== Mus musculus Pomgnt1 (Protein O-linked-mannose beta-1,2-N-acetylglucosaminyltransferase 1) ==

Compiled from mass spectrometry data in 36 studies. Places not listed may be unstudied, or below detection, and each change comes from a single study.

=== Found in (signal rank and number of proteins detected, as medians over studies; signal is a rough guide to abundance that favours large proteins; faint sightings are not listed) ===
  MIN6 cells; no. 1300 of 8300 (1 study)
  cerebrospinal fluid; no. 650 of 1900 (4 studies, 500 to 890)
  brain endothelial cells; no. 2400 of 7200 (1 study)
  GT1-7 cells; no. 2200 of 4200 (1 study)
  round spermatids; no. 3000 of 7000 (1 study)
  ovary; no. 3300 of 7900 (1 study)
  podocytes; no. 3500 of 7400 (1 study)
  pancreatic islets; no. 3500 of 7000 (2 studies, 3200 to 3800)
  embryonic fibroblasts; no. 3900 of 8200 (5 studies, 1500 to 4700)
  brown adipose tissue; no. 3800 of 7900 (1 study)
  C2C12 cells; no. 3800 of 7200 (1 study)
  brain; no. 4700 of 11000 (1 study)
  tenocytes; no. 3600 of 6200 (1 study)
  liver; no. 4100 of 7900 (2 studies, 2800 to 5400)
  fibroblasts; no. 4200 of 7900 (1 study)
  subcutaneous adipose tissue; no. 4500 of 8700 (1 study)
  small intestine; no. 4100 of 6900 (1 study)
  visceral adipose tissue; no. 4900 of 8700 (1 study)
  cortical neurons; no. 4800 of 7700 (2 studies, 4600 to 5100)
  testis; no. 5000 of 8400 (3 studies, 4000 to 6100)
  pancreas; no. 5000 of 7900 (1 study)
  CD8+ T cells; no. 5200 of 7700 (1 study)
  glomeruli; no. 5900 of 9700 (1 study)

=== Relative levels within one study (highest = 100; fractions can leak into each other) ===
  fractions of 4T1 cells: motile vesicles 100, 2800 g pellet 41, blebbisomes 21, large extracellular vesicles 12, down to small extracellular vesicles 11

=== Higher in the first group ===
  right ventricle of mice | Pkp2 conditional knockout vs control | 1.5× (n=5)
  sorted male germ cells from mouse testis | early pachytene vs zygotene spermatocytes | 3× (n=3)

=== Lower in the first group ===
  secreted proteins in concentrated culture supernatant of mouse 9091 pancreatic cancer cells | trametinib plus nintedanib (3 days) vs untreated | 1.6× (n=3)
  secreted proteins in concentrated culture supernatant of mouse 9091 pancreatic cancer cells | trametinib plus nintedanib (7 days) vs untreated | 2× (n=3)
  mouse MBEC4 brain microvascular endothelial cells | low arginine vs normal arginine medium, both with GCN2iB | 1.6× (n=3)

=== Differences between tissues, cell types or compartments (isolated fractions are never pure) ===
  extracellular vesicles from mouse 4T1 breast cancer cells | MoVes vs small EVs | 9.3× higher (n=3)
  extracellular vesicles from mouse 4T1 breast cancer cells | MoVes vs large EVs | 7× higher (n=3)
  Mus musculus | liver vs brain | 1.5× lower (n=2)

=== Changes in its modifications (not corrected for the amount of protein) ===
  T640 O-GalNAc glycosylation (Q91X88): submandibular gland of six-month-old female mice | Galnt3 knockout vs wild type | 1.3× lower (n=2)
  T640 O-GalNAc glycosylation (Q91X88): submandibular gland of six-month-old male mice | Galnt3 knockout vs wild type | 2.6× lower (n=2)